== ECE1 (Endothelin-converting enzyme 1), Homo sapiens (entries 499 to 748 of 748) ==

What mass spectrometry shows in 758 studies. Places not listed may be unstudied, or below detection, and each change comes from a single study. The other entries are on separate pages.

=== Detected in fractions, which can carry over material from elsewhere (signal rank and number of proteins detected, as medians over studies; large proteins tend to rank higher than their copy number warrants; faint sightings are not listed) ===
  engineered vascular tissue, soluble extract | no. 1000 of 8100 (1 study)
  U2OS cells, mitochondria | no. 520 of 2100 (1 study)
  NLF cells, plasma membrane | no. 760 of 4300 (1 study)
  MIHA cells, extracellular vesicles | no. 480 of 1800 (1 study)
  TOM-1 cells, cell surface | no. 550 of 2300 (1 study)
  NCI-H358 tumoroids, extracellular matrix extract | no. 580 of 2500 (1 study)
  IMR-90 cells, soluble fraction | no. 980 of 7100 (1 study)
  L363 cells, cell surface | no. 630 of 3000 (1 study)
  foreskin fibroblasts, cytoplasm | no. 940 of 5900 (1 study)
  fibroblasts, mitochondria | no. 600 of 2300 (1 study)
  AMO-1 cells, cell surface | no. 720 of 3400 (1 study)
  HEK293T cells, lysosomes | no. 650 of 2700 (1 study)
  PC-3 cells, membranes | no. 900 of 4600 (1 study)
  REH cells, cell surface | no. 660 of 2300 (1 study)
  fibroblasts, nucleus (Homo sapiens with Murine respirovirus) | no. 1200 of 6600 (1 study)
  SK-BR-3 cells, membranes | no. 730 of 2500 (1 study)
  fibroblasts, nucleus | no. 1200 of 6600 (1 study)
  SH-SY5Y cells, plasma membrane | no. 1100 of 4600 (1 study)
  RPMI 8226 cells, cell surface | no. 860 of 2900 (2 studies, 710 to 1000)
  PC-3 cells, extracellular vesicles | no. 980 of 3600 (1 study)
  Huh7 cells, cytoplasm | no. 1300 of 5700 (1 study)
  neuroblastoma xenograft, plasma membrane | no. 1200 of 4400 (1 study)
  IMR-5 cells, plasma membrane | no. 1300 of 4500 (1 study)
  IMR-90 cells, insoluble fraction | no. 2100 of 7300 (1 study)

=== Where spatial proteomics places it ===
  cytoplasm (UniProt gives cell membrane) | MRC-5 cells, fibroblasts
  Golgi apparatus, including endosome and lysosome (UniProt gives cell membrane) | HCC827 cells, MCF7 cells, NCI-H322 cells
  endosome (UniProt gives cell membrane) | U2OS cells

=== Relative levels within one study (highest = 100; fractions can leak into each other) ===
  thyroid cancer cells 100, soft tissue cancer cell lines 66, central nervous system cancer cell lines 64, endometrium cancer cell lines 58, down to haematopoietic and lymphoid cancer cell lines 15
  HBMEC/ciB cells plasma membrane 100, HBMEC/ciB cells crude membranes 67, hCMEC/D3 cells plasma membrane 52, hCMEC/D3 cells crude membranes 36
  HCC1143 cells 100, BT-20 cells 89, HCC38 cells 62, MDA-MB-157 cells 57, down to HCC1419 cells 44
  MDA-MB-231 cells 100, BT-549 cells 94, MDA-MB-453 cells 47, HCC1937 cells 46, down to MDA-MB-468 cells 31
  hepatic stellate cells 100, liver sinusoidal endothelial cells 30, hepatocytes 6, Kupffer cells 3
  foreskin fibroblasts 100, embryoid bodies 46, induced pluripotent stem cells 33
  HT-29 cells 100, induced pluripotent stem cells 56, RKO cells 49
  foreskin fibroblasts 100, embryoid bodies 49, embryonic stem cells 47
  foreskin fibroblasts 100, embryonic stem cells 60, embryoid bodies 57
  ECRF24 cells 100, Caki-2 cells 54, A-498 cells 40, ACHN cells 32, down to Caki-1 cells 17
  EBV B lymphoblastoid cells cell surface 100, TOM-1 cells cell surface 59, REH cells cell surface 44, SEM cells cell surface 36, down to BEL-1 cells cell surface 5
  SET-2 cells 100, SD-1 cells 21, UT-7 cells 19, HEL92.1.7 cells 13, down to PLB-985 cells 1
  RPMI-7951 cells 100, SK-MEL-3 cells 19, A375 cells 12, G-361 cells 11, down to SH-4 cells 7
  RPMI-8402 cells 100, COG-LL-317 cells 79, CCRF-CEM cells 73, P12-ICHIKAWA cells 71, down to MHH-CALL-4 cells 13
  SU.86.86 cells 100, KYSE-270 cells 65, COR-L24 cells 34, TT cells 23
  foreskin fibroblasts 100, 2102Ep cells 3
  PNT2 cells membranes 100, Caco-2 cells membranes 59, SK-BR-3 cells membranes 31
  HUVEC 100, iPSC-derived endothelial cells 88, induced pluripotent stem cells 10
  fractions of trophectoderm stem cells: extracellular vesicles 100, nanovesicles 34, whole 22
  SK-N-AS cells 100, CAL-33 cells 47, HEK293T cells 26, Jurkat cells 20
  RPE1 cells 100, U2OS cells 38, HCT116 cells 21, HEK293T cells 15
  SNU-387 cells 100, HLF cells 32, Huh7 cells 28, HuH-6 cells 24, down to HuH-1 cells 3
  NCI-H1975 cells 100, LPS141 cells 96, BLM cells 62, NCI-H2030 cells 48, down to K562 cells 7
  MIA PaCa-2 cells 100, HPAC cells 95, PANC-1 cells 92, AsPC-1 cells 76, down to Panc 10.05 cells 14
  GAMG cells 100, U2OS cells 29, A549 cells 19, MCF7 cells 13, down to RKO cells 1
  SNU-387 cells 100, HLF cells 32, Huh7 cells 28, Huh-6 cells 24, down to HuH-1 cells 3
  GIN8 cells 100, astrocytes 74, GIN28 cells 65, GIN31 cells 31
  GIN8 cells membranes 100, GIN28 cells membranes 72, astrocytes membranes 45, GIN31 cells membranes 29
  JHOC-5 cells 100, IGROV1 cells 30, KURAMOCHI cells 30, SK-OV-3 cells 28, down to A2780 cells 8
  MOLM-16 cells 100, K562 cells 19, NOMO-1 cells 14
  fractions of HEK293T cells: REEP5-positive ER membrane vesicles 100, microsomes 74, whole 21
  fractions of HEK293T cells: microsomes 100, SEC61b-positive ER membrane vesicles 93, whole 45
  fractions of MDA-MB-231 cells: large extracellular vesicles 100, motile vesicles 100, blebbisomes 68, small extracellular vesicles 44

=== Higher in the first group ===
  gemcitabine (20 nM, 24 h) vs untreated, in human A375 melanoma cells: 2-fold (n=3)
  doxycycline-induced EWSR1-FLI1 knockdown vs untreated, in human A673 Ewing sarcoma cells with doxycycline-inducible EWSR1-FLI1 shRNA: 1.8-fold (n=3)
  TGS1 knockdown vs control shRNA, in human acute myeloid leukaemia cells: 1.6-fold (n=3)
  osteogenic induction for 14 days vs growth medium (day 0), mock control cells, in human ASC/TERT1 adipose-derived mesenchymal stem cells carrying an empty vector: 1.9-fold (n=3)
  EBV infection (2 days) vs uninfected, in primary B cells isolated from human peripheral blood and cultured: 2-fold (n=3)
  adipogenic differentiation (14 days) vs undifferentiated, in human bone marrow-derived mesenchymal stromal cells expanded in culture: 2.6-fold (n=5)
  50 µM morphine (24 h) vs untreated, in extracellular vesicles released by primary human brain microvascular endothelial cells grown in culture: 2.4-fold (n=3)
  KIF3A knockdown vs control siRNA, in human BT-12 atypical teratoid/rhabdoid tumor cells: 1.6-fold (n=4)
  BT-549 triple-negative breast cancer cells vs non-tumorigenic MCF-10A cells, in human BT-549 breast cancer cells vs human MCF-10A breast epithelial cells: 7.9-fold (n=9)
  100 U interferon-beta vs vehicle at time point 6, in primary human CD4 T cells: 1.8-fold (n=4)
  1000 U interferon-beta vs vehicle at time point 6, in primary human CD4 T cells: 1.8-fold (n=4)
  100 U interferon-beta vs vehicle at time point 7, in primary human CD4 T cells: 3.9-fold (n=4)
  1000 U interferon-beta vs vehicle at time point 7, in primary human CD4 T cells: 3.9-fold (n=4)
  differentiated cells vs stem cells, in differentiated epithelial cells of human colon organoids grown in vitro vs stem cells of human colon organoids grown in vitro: 2.9-fold (n=3)
  1% O2 vs 20% O2 for 7 days, in primary human coronary artery endothelial cells cultured for 7 days: 2.3-fold (n=5)
  FBL knockdown vs scrambled control, 48 h, in cultured human cells: 1.8-fold (n=3)
  FBL knockdown vs scrambled control, 96 h, in cultured human cells: 1.9-fold (n=3)
  embryoid bodies vs iPSCs, in embryoid bodies differentiated from human hi12 iPSCs vs human hi12 induced pluripotent stem cells: 1.4-fold (n=3)
  doxycycline-induced EWSR1-FLI1 knockdown vs untreated, in human EW-1 Ewing sarcoma cells with doxycycline-inducible EWSR1-FLI1 shRNA: 1.5-fold (n=3)
  doxycycline-induced EWSR1-FLI1 knockdown vs untreated, in human EW-7 Ewing sarcoma cells with doxycycline-inducible EWSR1-FLI1 shRNA: 1.6-fold (n=3)
  differentiated glioma cells vs glioma stem-like cells, in conditioned medium of patient-derived human glioblastoma cell lines MGG4, MGG6 and MGG8: quantified only in differentiated cells (n=3)
  chloroquine vs untreated, in human Hap1 cells: 2.1-fold (n=2)
  chloroquine vs untreated, both DDI2 knockout, in human Hap1 cells: 1.6-fold (n=2)
  TGFB1 (10 ng/mL, 48 h) vs untreated, in human HCCLM3 hepatocellular carcinoma cells: 2.1-fold (n=3)
  AOX expression in COX6B1 knockout vs COX6B1 knockout, in human HEK293 cells: 1.6-fold (n=3)
  TSPAN3 overexpression vs CD63 overexpression, in extracellular vesicles from human HEK-293T cells: 2.3-fold (n=3)
  MG132 vs DMSO in complete medium, in human HEK293T cells: 2.1-fold (n=4)
  simvastatin (25 µM, 48 h) vs vehicle control, in human HepG2 cells: 2.4-fold (n=3, technical repeats)
  HCMV infection (48 h) vs mock, in wild-type cells, in human HFF-1 foreskin fibroblasts: 1.9-fold (n=4)
  MG132 (from 2 h after infection) vs no MG132, in vaccinia virus infection at 12 h, in human HFFF-TERT fibroblasts: 1.3-fold (n=3)
  vaccinia virus infection (18 h) vs mock, in human HFFF-TERT fibroblasts, cell-surface glycoprotein enrichment: 1.5-fold (n=2)
  LYN knockout vs wild type, in secreted proteins in serum-free conditioned medium of human HS-5 bone marrow stromal cells: quantified only in LYN KO (n=3)
  miR-940 overexpression vs control pre-miR transfection, in human HT-1080 fibrosarcoma cells: 2.4-fold (n=4)
  induced hepatocytes vs iPSCs, both control, in induced hepatocytes differentiated from human iPSCs in culture vs human induced pluripotent stem cells: 3.8-fold (n=5)
  day 2 vs day 0 of neuronal differentiation, in H9 human embryonic stem cells differentiating into induced neurons by NGN2 induction: 1.4-fold (n=2)
  day 60 vs day 5 of maturation, cTnC D65A mutant, in human iPSC-derived cardiomyocytes: 2-fold (n=3)
  iPSC-derived endothelial cells (day 21) vs undifferentiated iPSCs, in human iPSC-derived endothelial cells vs human induced pluripotent stem cells: 9-fold (n=3)
  H1N1 (MOI 5, 48 h) vs mock infection, in human iPSC-derived (KOLF2.1J) neurons differentiated for 21 days: 1.5-fold (n=3)
  day 13 of differentiation vs day 0 iPSCs, in human Ff-I01 iPSCs differentiated into hepatocyte-like cells in 2D culture: 2.6-fold (n=3)
  day 17 of differentiation vs day 0 iPSCs, in human Ff-I01 iPSCs differentiated into hepatocyte-like cells in 2D culture: 3.1-fold (n=2)
  day 21 of differentiation vs day 0 iPSCs, in human Ff-I01 iPSCs differentiated into hepatocyte-like cells in 2D culture: 2.1-fold (n=3)
  activation for 18 h vs unstimulated, in human Jurkat T cells: 1.6-fold (n=3)
  chronic BRAF-inhibitor resistant vs parental, both DMSO-treated, in human K029A melanoma cells: 3.1-fold (n=3)
  ATP6V1E1 knockdown vs non-targeting control, in lysosomes isolated by Lyso-IP from human K562 CRISPRi cells (total lysosomal extract): 2.1-fold (n=3)
  CL1-5 cell line vs CL1-0 cell line, in membrane proteins from human lung adenocarcinoma cell lines: 4.2-fold (n=3)
  stimulation (anti-CD3/CD28, IL-12, IL-18, 18 h) vs IL-2 only, in IL-2 expanded human MAIT cells isolated from blood and cultured: 2.8-fold (n=4)
  doxycycline-induced expanded PABPN1 (Ala16) vs vehicle, in cytosolic fraction of human MB135 myoblasts with inducible PABPN1 Ala16: 1.9-fold (n=3)
  co-culture with neural progenitor cells vs spheroids alone, in human MCF-7 breast cancer cells FACS-sorted from 3D spheroids: 1.5-fold (n=4)
  palbociclib (7 days) vs DMSO, in serum-containing medium, in human MDA-MB-231 breast cancer cells: 1.7-fold (n=2)
  palbociclib (7 days) vs DMSO, serum-free medium for the last 24 h, in human MDA-MB-231 breast cancer cells: 1.7-fold (n=3)
  MDA-MB-231 triple-negative breast cancer cells vs non-tumorigenic MCF-10A cells, in human MDA-MB-231 breast cancer cells vs human MCF-10A breast epithelial cells: 12-fold (n=9)
  5 uM brequinar (24 h) vs DMSO, in human PaTu-8988T pancreatic cancer cells: 1.4-fold (n=3)
  doxycycline-induced EWSR1-FLI1 knockdown vs untreated, in human RD-ES Ewing sarcoma cells with doxycycline-inducible EWSR1-FLI1 shRNA: 2.4-fold (n=3)
  12 h after enzymatic dissociation vs undissociated monolayer, in human induced pluripotent stem cell-derived retinal pigment epithelium monolayers: 1.5-fold (n=3)
  48 h after enzymatic dissociation vs undissociated monolayer, in human induced pluripotent stem cell-derived retinal pigment epithelium monolayers: 1.9-fold (n=3)
  palbociclib 6 days vs 2 days, in human RPE1 cells arrested in G1 with palbociclib: 1.4-fold (n=3)
  palbociclib alone (enlarged) vs palbociclib plus Torin1 for 6 days, in human RPE1 cells arrested in G1 with palbociclib: 2-fold (n=3)
  enlarged cells vs contact-inhibited cells, both in palbociclib for 6 days, in human RPE1 cells arrested in G1 with palbociclib: 1.4-fold (n=3)
  hypoxia vs normoxia, both at pH 6.4, in human SW1222 colorectal cancer cells: 1.9-fold (n=3)
  oxaliplatin vs untreated, both with OGT knockdown, in human SW620 colorectal cancer cells: 5.3-fold (n=3)
  H2O2 (60 min) vs untreated, in chromatin fraction of human U2OS cells: 2.4-fold (n=4)

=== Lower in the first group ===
  22Rv1 prostate cancer cells vs benign RWPE-1 cells, both in MEM, in human 22Rv1 prostate cancer cells vs human RWPE-1 benign prostate epithelial cells: 2.1-fold (n=3)
  dBET6-resistant vs parental, in human A1847 ovarian cancer cells: 2.4-fold (n=4)
  thalidomide-degrader-resistant vs parental, in human A1847 ovarian cancer cells: 2.2-fold (n=4)
  auranofin vs untreated control, in human A375 melanoma cells: 2.1-fold (n=3)
  A922500 (DGAT1 inhibitor, 72 h) vs untreated, in human A375 melanoma cells: 1.5-fold (n=3)
  CR-1-31-B (10 nM, 36 h) vs DMSO, in BRAF-inhibitor-resistant human A375R melanoma cells selected with PLX4032: 1.8-fold (n=4)
  NS1 G184R vs NS1 G184 virus (S103/I106 background), in human A549 cells: 1.7-fold (n=6)
  PRDX6 knockdown vs control siRNA, in human A549 lung carcinoma cells: quantified only in Control (n=3)
  EBV infection (7 days) vs uninfected, in primary B cells isolated from human peripheral blood and cultured: 1.7-fold (n=3)
  EBV infection (14 days) vs uninfected, in primary B cells isolated from human peripheral blood and cultured: 3.3-fold (n=3)
  EBV infection (28 days) vs uninfected, in primary B cells isolated from human peripheral blood and cultured: 5-fold (n=3)
  SARS-CoV-2 infection (24 h) vs mock, in human Calu-3 cells: 1.3-fold (n=3)
  hESC-macrophage engraftment vs no macrophages, day 14, in engineered cardiac microtissues from human embryonic stem cell-derived cardiomyocytes and fibroblasts: 1.9-fold (n=9)
  cortical organoids (IDMA medium) vs undifferentiated iPSCs, in 10-week cortical organoids differentiated from human induced pluripotent stem cells vs human induced pluripotent stem cells (UCLiOO017-A-1 line): 3.5-fold (n=3)
  cortical organoids (BrainPhys medium) vs undifferentiated iPSCs, in 10-week cortical organoids differentiated from human induced pluripotent stem cells vs human induced pluripotent stem cells (UCLiOO017-A-1 line): 3.4-fold (n=3)
  Torin plus ATR inhibitor vs Torin alone, in cultured human cells (FamC set): 1.7-fold (n=4)
  Torin plus ATR inhibitor vs Torin alone, in cultured human cells (FamB set): 1.8-fold (n=4)
  14 days of differentiation (PBS) vs undifferentiated, in human neural stem cells differentiated in culture for 14 days vs human neural stem cells in culture: 2.7-fold (n=3)
  rosiglitazone vs solvent control, in adipocytes differentiated in culture from stromal vascular fraction cells of human subcutaneous adipose tissue: 1.8-fold (n=7)
  orthochromatic stage vs polychromatophilic stage, in FACS-sorted erythroid cells from in vitro differentiation of human CD34+ hematopoietic stem and progenitor cells: 1.8-fold (n=4)
  BI03058451 (1 µM, 24 h) vs DMSO, in human HEK293 cells: 1.3-fold (n=3)
  CC-885 (1 µM, 24 h) vs DMSO, in human HEK293 cells: 1.3-fold (n=3)
  COX6B1 knockout vs wild type, in human HEK293 cells: 1.8-fold (n=3)
  TSPAN2 overexpression vs CD63 overexpression, in extracellular vesicles from human HEK-293T cells: 2.3-fold (n=3)
  DMAC1 knockout vs wild type, in human HEK293T cells: 1.5-fold (n=3)
  MARCHF6 knockout vs non-targeting control, in human HEK293T cells: 1.6-fold (n=3)
  HNF4A DNA-binding domain deletion vs wild type, at day 9, in hepatic progenitor cells (day 9 of differentiation) derived from human embryonic stem cells: 2.4-fold (n=4)
  HNF4A SUMO consensus motif mutant (K365R, D367A) vs wild type, at day 9, in hepatic progenitor cells (day 9 of differentiation) derived from human embryonic stem cells: 2.6-fold (n=4)
  HNF4A DNA-binding domain deletion vs wild type, at day 16, in immature hepatocytes (day 16 of differentiation) derived from human embryonic stem cells: 2.5-fold (n=4)
  monkeypox virus infection (24 h) vs mock infection (24 h), in human HFF-1 foreskin fibroblast cells: 1.8-fold (n=5)
  Torin2 (24 h) vs DMSO, in human HMC3 microglial cells: 3.1-fold (n=3)
  CD44 siRNA knockdown vs control, in human Hs578T breast cancer cells: 1.4-fold (n=3)
  elesclomol with CuCl2 vs vehicle (DMSO), in human HT-1080 fibrosarcoma cells: 1.4-fold (n=3)
  Inflachromene (5 days) vs untreated, in proliferative early-passage human IMR90 lung fibroblasts: 2.4-fold (n=3)
  Ngn2-induced neurons (18 days) vs hiPSCs, in human hiPSC-derived Ngn2-induced neurons vs human hiPSCs: 1.8-fold (n=2)
  day 4 vs day 0 of neuronal differentiation, in H9 human embryonic stem cells differentiating into induced neurons by NGN2 induction: 1.6-fold (n=2)
  day 6 vs day 0 of neuronal differentiation, in H9 human embryonic stem cells differentiating into induced neurons by NGN2 induction: 1.6-fold (n=2)
  day 8 vs day 0 of neuronal differentiation, in H9 human embryonic stem cells differentiating into induced neurons by NGN2 induction: 2.1-fold (n=2)
  day 10 vs day 0 of neuronal differentiation, in H9 human embryonic stem cells differentiating into induced neurons by NGN2 induction: 2.3-fold (n=2)
  day 12 vs day 0 of neuronal differentiation, in H9 human embryonic stem cells differentiating into induced neurons by NGN2 induction: 2.7-fold (n=2)
  day 7 of neuronal induction vs undifferentiated iPSCs, in human iPSC-derived cells carrying doxycycline-inducible NGN2, cultured feeder-free: 4.2-fold (n=3)
  day 14 of neuronal induction vs undifferentiated iPSCs, in human iPSC-derived cells carrying doxycycline-inducible NGN2, cultured feeder-free: 2.7-fold (n=3)
  iPSC 201B7 vs parental dermal fibroblasts, in human induced pluripotent stem cells 201B7 vs human dermal fibroblasts HDF1388 in culture: 4.1-fold (n=3)
  day 10 of neuronal differentiation vs undifferentiated iPSCs, in human KOLF2.1J iPSCs differentiated into neurons in culture: 2.1-fold (n=5)
  day 14 of neuronal differentiation vs undifferentiated iPSCs, in human KOLF2.1J iPSCs differentiated into neurons in culture: 2.6-fold (n=5)
  day 21 of neuronal differentiation vs undifferentiated iPSCs, in human KOLF2.1J iPSCs differentiated into neurons in culture: 2.1-fold (n=5)
  day 28 of neuronal differentiation vs undifferentiated iPSCs, in human KOLF2.1J iPSCs differentiated into neurons in culture: 2.1-fold (n=5)
  day 5 vs day 0 of doxycycline-induced NGN3 differentiation, in human NGN3-inducible iPSC-derived neurons (NGN3m line) differentiated in culture: quantified only in Day 0 (n=3)
  day 5 vs day 3 of doxycycline-induced NGN3 differentiation, in human NGN3-inducible iPSC-derived neurons (NGN3m line) differentiated in culture: quantified only in Day 3 (n=3)
  erdafitinib-resistant vs parental, in human JMSU1 bladder cancer cells: 1.5-fold (n=3)
  triciribine (24 h) vs DMSO (24 h), in human KASUMI-10 acute lymphoblastic leukemia cells: 1.4-fold (n=4)
  PUM2 siRNA vs non-targeting siRNA, in human KGN granulosa tumor cells: 1.5-fold (n=3)
  differentiation day 1 (24 h) vs proliferating myoblasts (day -1), in immortalized human KM155C25 skeletal muscle satellite cells: 1.7-fold (n=3)
  differentiation day 2 (48 h) vs proliferating myoblasts (day -1), in immortalized human KM155C25 skeletal muscle satellite cells: 2.1-fold (n=3)
  differentiation day 3 (72 h) vs proliferating myoblasts (day -1), in immortalized human KM155C25 skeletal muscle satellite cells: 2.4-fold (n=3)
  differentiation day 4 (96 h) vs proliferating myoblasts (day -1), in immortalized human KM155C25 skeletal muscle satellite cells: 2.3-fold (n=3)
  LNCaP prostate cancer cells vs benign RWPE-1 cells, both in MEM, in human LNCaP prostate cancer cells vs human RWPE-1 benign prostate epithelial cells: 1.9-fold (n=3)
  compound T (48 h) vs DMSO, in human LNCaP cells: 1.6-fold (n=3)
  TGF-β1 vs untreated, in human LX-2 hepatic stellate cell line lysates: 1.7-fold (n=6)
  STARD7 shRNA knockdown vs control shRNA, in human MCF7 breast cancer cells: 1.7-fold (n=3)
  long-term estrogen-deprived (LTED) cells in their own estrogen-free medium vs parental cells in normal medium, in human MCF7 breast cancer cells: 2-fold (n=3)
  long-term estrogen deprivation vs parental regular medium, in human MCF7 breast cancer cells: 1.7-fold (n=3)
  Melbourne Medium vs conventional DMEM, both in 2D culture, in human MDA-MB-231 breast cancer cells: 1.5-fold (n=4)
  JPH203 plus MK-2206 vs JPH203 alone, in human MIA PaCa-2 pancreatic cancer cells: 1.3-fold (n=3)
  day 10 vs day 1 of differentiation, without IGF1, in primary human myotubes differentiated in culture from skeletal muscle myoblasts in serum-free medium: 2-fold (n=4)
  day 10 vs day 1 of differentiation, with IGF1, in primary human myotubes differentiated in culture from skeletal muscle myoblasts in serum-free medium: 1.8-fold (n=4)
  CDS2 knockout vs control sgRNA, in human NCI-H2030 lung cancer cells: 1.8-fold (n=4)
  EZH2 inhibitor vs DMSO, in human OCI-Ly18 diffuse large B cell lymphoma cells: 3.8-fold (n=4)
  BCL2 inhibitor (72 h) vs DMSO, in human high-grade serous ovarian cancer cells: 1.6-fold (n=3)
  day 59 duct-like organoids vs day 13 pancreatic progenitors, in pancreatic cells differentiated in vitro from human embryonic stem cell line HUES8: 1.9-fold (n=3)
  5 uM brequinar (7 days) vs DMSO, in human PaTu-8902 pancreatic cancer cells: 1.5-fold (n=3)
  long-term zinc treatment vs untreated, in human PC-3 prostate cancer cells: 1.6-fold (n=3)
  day 3 vs day 0 of neuronal induction, 2D culture, in human ReNcell neural stem cells differentiated into neurons: 3.2-fold (n=2)
  day 8 vs day 0 of neuronal induction, 2D culture, in human ReNcell neural stem cells differentiated into neurons: 3.7-fold (n=2)
  day 18 vs day 0 of neuronal induction, 2D culture, in human ReNcell neural stem cells differentiated into neurons: 3.1-fold (n=2)
  day 3 vs day 0 of neuronal induction, 3D culture, in human ReNcell neural stem cells differentiated into neurons: 1.9-fold (n=2); this study has 2 more such comparisons
  KSFM vs MEM culture medium in RWPE-1 cells, in human RWPE-1 benign prostate epithelial cells: 2-fold (n=3)
  rosiglitazone vs DMSO (8 days), in in vitro differentiated human SGBS adipocytes: 1.5-fold (n=3)
  differentiated vs undifferentiated, wild type, in human SH-SY5Y neuroblastoma cells: 3-fold (n=3)
  retinoic acid then retinoic acid plus TPA in 10% FBS for 6 days vs undifferentiated, in human SH-SY5Y neuroblastoma cells: 1.9-fold (n=3)
  retinoic acid in 3% FBS for 6 days vs undifferentiated, in human SH-SY5Y neuroblastoma cells: 1.8-fold (n=3)
  retinoic acid then retinoic acid plus TPA in 3% FBS for 6 days vs undifferentiated, in human SH-SY5Y neuroblastoma cells: 1.9-fold (n=3)
  differentiation for 10 days vs undifferentiated, wild type, in human SH-SY5Y neuroblastoma cells: 2.7-fold (n=3)
  10-fold excess cysteine vs complete medium (24 h), in human SKBR3 cells: 3.9-fold (n=3)
  CDS2 knockout vs control sgRNA, in human SK-MEL-2 melanoma cells: 1.5-fold (n=4)
  MVA infection (12 h) vs mock-infected (12 h), in PMA-differentiated human THP-1 macrophages: 1.4-fold (n=2)
  10 µM L41 (72 h) vs untreated, in human U251 glioblastoma cells: 1.7-fold (n=3)
  DYRK1A knockdown (doxycycline 72 h) vs same cells without doxycycline, in human U251 glioblastoma cells carrying doxycycline-inducible shRNA: 1.6-fold (n=3)
  Bardoxolone vs DMSO, in human U2OS cells: 1.5-fold (n=4)
  RAD23B siRNA vs non-targeting control siRNA, in etoposide-induced senescent cells, in human WI-38 fibroblasts made senescent by etoposide treatment: 2.4-fold (n=4)
  RAD23B siRNA vs non-targeting control siRNA, in replicatively senescent cells, in human WI-38 fibroblasts replicatively senescent at population doubling level 68: 1.8-fold (n=4)

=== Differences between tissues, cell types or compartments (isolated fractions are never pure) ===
  embryonal carcinoma cells vs foreskin fibroblasts, in Homo sapiens: 26-fold lower (n=3)
  primary adipocytes vs stromal vascular fraction, in Homo sapiens: 2-fold lower (n=7)
  density fraction 7 (mitochondria-enriched EVs) vs fraction 4 (endo-lysosomal-enriched EVs), in extracellular vesicles isolated by density gradient from postmortem brain tissue of individuals with Alzheimer's disease: 1.7-fold lower (n=8)
  cancer-associated fibroblasts vs cancer cell lines, in Homo sapiens: 3.2-fold higher (n=3)
  P1 subpopulation vs unfractionated bulk sEVs, in Homo sapiens cardiac progenitor cells extracellular vesicles: 2.5-fold higher (n=4)
  P1 vs P2 subpopulation, in small extracellular vesicles from human cardiac progenitor cell cultures, SEC-separated: 1.9-fold higher (n=4)
  membrane/organelle fraction vs cytosol, resting cells, in Homo sapiens CD4+ T cells: 3.8-fold higher (n=3)
  isolated cerebral vessels vs bulk cortical tissue, in cortical brain tissue of healthy adult humans: 7.9-fold higher (n=4)
  cultured fibroblasts vs cultured keratinocytes, in Homo sapiens: 6.6-fold higher (n=5)
  non-vesicular fraction vs small EVs, in conditioned medium of human DiFi colorectal cancer cells grown in a 3D hollow-fiber bioreactor: quantified only in Small EVs (n=4)
  embryonic stem cells vs foreskin fibroblasts, in Homo sapiens: quantified only in Fibroblasts (n=3)
  fibroblasts vs embryonic stem cells, in Homo sapiens: 4.1-fold higher (n=3)
  fibroblasts vs iPSCs, in Homo sapiens: 3-fold higher (n=3)
  foreskin fibroblasts vs H9 embryonic stem cells, in Homo sapiens: 2.1-fold higher (n=3)
  foreskin fibroblasts vs HS980 embryonic stem cells, in Homo sapiens: 1.7-fold higher (n=3)
  nuclear vs cytoplasmic fraction, mock-infected, in Homo sapiens foreskin fibroblasts: 3.3-fold lower (n=3)
  HBMEC/ciB vs hCMEC/D3 plasma membrane, in Homo sapiens plasma membrane: 1.9-fold higher (n=3)
  immortalized HCMEC/D3 cells vs primary HBMVEC, in Homo sapiens: 2.1-fold lower (n=3)
  nuclear fraction vs cytoplasmic fraction, in Homo sapiens HEK293F cells: quantified only in cytoplasm input (n=4)
  microsomes vs cell lysate, in human HEK293T cells expressing cleavable epitope-tagged REEP5: 2.8-fold higher (n=3)
  microsomes vs cell lysate, in human HEK293T cells expressing cleavable epitope-tagged SEC61b: 2.2-fold higher (n=3)
  hepatic stellate cells vs hepatocytes, in Homo sapiens: 11-fold higher (n=3)
  HepG2 cells vs PH5CH hepatocytes, in Homo sapiens: 4.8-fold lower (n=3)
  HT-29 cells vs iPSCs, in Homo sapiens: 1.8-fold higher (n=3)
  Huh-7 Lunet hepatoma cells vs HEK293 cells, in Homo sapiens: quantified only in Huh-7 Lunet (n=4)
  HUVECs vs iPSCs, in Homo sapiens: 9.8-fold higher (n=3)
  30,000 g pellet vs 10,000 g pellet, in extracellular vesicles from conditioned medium of human Jurkat cells: 1.6-fold higher (n=3)
  100,000 g pellet vs 10,000 g pellet, in extracellular vesicles from conditioned medium of human Jurkat cells: 2.8-fold higher (n=3)
  KURAMOCHI vs NIHOVCAR3 cells, in Homo sapiens: 2.8-fold higher (n=6)
  left atrium vs left ventricle, in human heart tissue biopsies from patients undergoing mitral valve surgery: 2.2-fold higher (n=3)
  liver sinusoidal endothelial cells vs hepatocytes, in Homo sapiens: 5.2-fold higher (n=3)
  MoVes vs small EVs, in extracellular vesicles from human MDA-MB-231 breast cancer cells: 2.3-fold higher (n=3)
  RS4;11 B-ALL cells vs EBV B lymphoblastoid cells, in Homo sapiens cell surface: 5.9-fold lower (n=3)
  subacromial bursa vs supraspinatus tendon, in Homo sapiens: 1.9-fold higher (n=7)
  extracellular vesicles vs whole cell lysate, in Homo sapiens trophectoderm stem cells: 4.7-fold higher (n=6)

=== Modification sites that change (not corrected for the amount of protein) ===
  S34 phosphorylation (P42892): copanlisib plus subasumstat (24 h) vs vehicle control (24 h), in human pancreatic ductal adenocarcinoma cells: 2-fold higher (n=3)
  S51 phosphorylation (P42892): vvDD-IL2 vaccinia virus infection vs mock, in human PANC-1 pancreatic carcinoma cells: 1.5-fold higher (n=4)
  T25 phosphorylation (P42892): USP7 inhibitor (2 h) vs untreated, in human retinal pigment epithelial cells: 1.3-fold higher (n=3)